## galectin, Galectin in Drosophila melanogaster [Q9VPI6]

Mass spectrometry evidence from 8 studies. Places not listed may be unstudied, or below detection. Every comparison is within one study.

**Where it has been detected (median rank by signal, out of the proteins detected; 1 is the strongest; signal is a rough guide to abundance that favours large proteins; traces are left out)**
female reproductive tract	no. 1100 of 1700 (1 study)
head	no. 2100 of 5300 (3 studies, 1700 to 2100)
prepupa	no. 2400 of 6900 (1 study)
S2R+ cells	no. 2100 of 4200 (1 study)

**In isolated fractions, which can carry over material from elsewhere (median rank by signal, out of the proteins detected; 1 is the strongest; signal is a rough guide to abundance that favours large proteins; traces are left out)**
S2 cells, lipid droplets	no. 420 of 4100 (1 study)

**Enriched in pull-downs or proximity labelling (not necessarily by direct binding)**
active TurboID-Rab2 Q65L vs inactive TurboID-Rab2 S20N — streptavidin pull-downs of biotinylated proteins from flies with pan-neuronal expression of TurboID-Rab2 — 3-fold (n=4)